## Caenorhabditis elegans Probable 3-hydroxyacyl-CoA dehydrogenase B0272.3 (B0272.3)

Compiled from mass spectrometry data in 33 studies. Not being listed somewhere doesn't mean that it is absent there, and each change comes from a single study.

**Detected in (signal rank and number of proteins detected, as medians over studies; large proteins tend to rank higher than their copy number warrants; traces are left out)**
  dauer larva — no. 190 of 3100 (1 study)
  intestine — no. 270 of 2100 (1 study)
  larva — no. 400 of 3300 (1 study)
  whole animal — no. 540 of 4700 (4 studies, 240 to 800)
  whole organism — no. 530 of 4100 (6 studies, 420 to 950)
  whole body — no. 590 of 4900 (10 studies, middle half 440 to 670)
  L4 larva — no. 570 of 3800 (2 studies, 560 to 580)
  young adult — no. 520 of 3000 (4 studies, 290 to 640)
  whole worm — no. 430 of 1400 (1 study)
  adult worm — no. 700 of 2100 (1 study)
  gravid adult — no. 920 of 3400 (1 study)
  embryo — no. 1000 of 1900 (1 study)
  gonad — no. 1200 of 2500 (1 study)

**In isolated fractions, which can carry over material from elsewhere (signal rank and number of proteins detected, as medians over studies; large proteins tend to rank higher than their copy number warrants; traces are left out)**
  whole-animal lysate, soluble fraction — no. 190 of 4000 (1 study)
  whole animal, insoluble fraction — no. 640 of 3900 (1 study)
  whole-animal lysate, insoluble fraction — no. 580 of 2700 (1 study)
  L4 larva, mitochondria — no. 1300 of 5900 (1 study)

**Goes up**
  insoluble fraction of lysate from non-synchronized hsp-17 deletion Caenorhabditis elegans heated at 37 °C | added Sip1 vs no added chaperone | 1.6-fold (n=4)
  whole adult C. elegans worms | daf-2(e1370) vs wild type, both at day 15 of adulthood | 1.9-fold (n=4)

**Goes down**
  single whole adult Caenorhabditis elegans worms | adult day 10 vs adult day 1 | 1.9-fold (n=10)
  single whole adult Caenorhabditis elegans worms | adult day 10 vs adult day 5 | 1.6-fold (n=10)
  whole daf-2(e1370) mutant Caenorhabditis elegans larvae | L3 larvae (exiting dauer) vs dauer larvae | 2.5-fold (n=3)
  insoluble protein aggregates from Caenorhabditis elegans | day 6 vs day 0, wild type | 2.3-fold (n=3)
  whole adult C. elegans worms | day 15 vs day 1 of adulthood, wild type | 2.7-fold (n=4)
  whole adult Caenorhabditis elegans worms fed E. coli HT115 | tif-1A RNAi vs control RNAi at adult day 12 | 1.5-fold (n=5)

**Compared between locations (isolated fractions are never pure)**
  Caenorhabditis elegans | gonad vs intestine, single-worm tissue | 14-fold lower (n=6)
  Caenorhabditis elegans | gonad vs intestine, tissue pooled from five worms | 11-fold lower (n=4)
  Caenorhabditis elegans | gonad vs intestine | 14-fold lower (n=3)